## Rho guanine nucleotide exchange factor 35 (ARHGEF35) in Homo sapiens [A5YM69]

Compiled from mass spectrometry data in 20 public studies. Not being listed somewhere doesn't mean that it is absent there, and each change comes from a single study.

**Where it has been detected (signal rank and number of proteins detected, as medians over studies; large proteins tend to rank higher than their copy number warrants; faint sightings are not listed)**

- pancreatic cancer cell lines  rank 1300 of 3500 (1 study)
- BeWo b30 cells  rank 2500 of 4000 (1 study)
- skin organoid epidermis  rank 4200 of 7100 (1 study)

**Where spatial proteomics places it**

- cytosol  NCI-H1975 cells
- cytosol, including cytoskeleton  HCC827 cells

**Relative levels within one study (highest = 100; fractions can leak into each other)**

- HCC1569 cells 100, HCC1954 cells 92, HCC1937 cells 84, HCC1187 cells 84, down to BT-549 cells 53
- BT-20 cells 100, T47D cells 89, MCF7 cells 76, HCC1419 cells 68, down to HCC38 cells 43
- NALM-16 cells 100, CCRF-SB cells 82, COG-LL-356h cells 79, MOLT-16 cells 58, down to P12-ICHIKAWA cells 9

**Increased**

- SARS-CoV-2 infection (24 h) vs mock, in human Calu-3 cells: 1.5x (n=3)
- apical-out suspension culture vs Matrigel culture, both in differentiation medium for 6 days, in human jejunal enteroids derived from adult stem cells: 2.1x (n=4)
- IFN-γ (24 h) vs no IFN-γ, both with negative control siRNA, in human NCI-H1944 lung adenocarcinoma cells: 1.4x (n=3)

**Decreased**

- ITM2B knockdown vs control, in migrasomes purified from human 786-O renal carcinoma cells: 2.4x (n=3)
- gefitinib-resistant HCC827/GR vs parental HCC827, in human HCC827 lung adenocarcinoma cells: quantified only in HCC827 parental (n=3)
- erdafitinib-resistant vs parental, in human JMSU1 bladder cancer cells: 1.7x (n=3)
- hypoxia vs normoxia, both at pH 7.4, in human SW1222 colorectal cancer cells: 4.1x (n=3)

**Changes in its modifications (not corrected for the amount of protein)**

- S340 phosphorylation (A5YM69): vvDD-IL2 vaccinia virus infection vs mock, in human PANC-1 pancreatic carcinoma cells: 3.3x higher (n=4)
- S445 phosphorylation (A5YM69): 30 min anti-IgM stimulation vs unstimulated, both with DMSO solvent, in human BL-2 Burkitt lymphoma cells: 2x higher (n=2)
- S445 phosphorylation (A5YM69): MRTX1257 (24 h) vs DMSO, in human NCI-H358 lung cancer cells: 1.4x lower (n=4)
- S445 phosphorylation (A5YM69): Salmonella infection (30 min) vs uninfected, in human HCT116 cells: 2.1x higher (n=3)
- S445 phosphorylation (A5YM69): Salmonella infection for 2 h vs 30 min, in human HCT116 cells: 1.9x lower (n=3)
- S445 phosphorylation (A5YM69): 10% serum (10 min) vs untreated, in human ML-1 cells: 3.2x lower (n=4)
- S445 and/or S450 phosphorylation (A5YM69): cisplatin for 24 h vs untreated, V5 control cells, in human OVCAR5 ovarian cancer cells: 1.7x lower (n=4)
- S445 and/or S450 phosphorylation (A5YM69): cisplatin for 24 h vs untreated, V5-CT45 cells, in human OVCAR5 ovarian cancer cells: 1.5x lower (n=4)
- S450 phosphorylation (A5YM69): 10% serum (10 min) vs untreated, in human BT-474 cells: 2.6x higher (n=4)
- S450 phosphorylation (A5YM69): 10% serum (10 min) vs untreated, in human DLD-1 cells: 3.6x higher (n=4)
- S450 phosphorylation (A5YM69): MRTX1257 (24 h) vs DMSO, in human NCI-H358 lung cancer cells: 1.6x lower (n=4)
- S450 phosphorylation (A5YM69): Salmonella infection (30 min) vs uninfected, in human HCT116 cells: 3.2x higher (n=3)
- S450 phosphorylation (A5YM69): trametinib (1 µM, 2 h) vs DMSO, in human WM239a melanoma cells stably expressing BRAF V600E: 9.7x lower (n=4)
- S450 phosphorylation (A5YM69): 100 nM trametinib (2 h) vs DMSO, in human WM239a melanoma cells stably transfected with empty vector: 4.8x lower (n=4)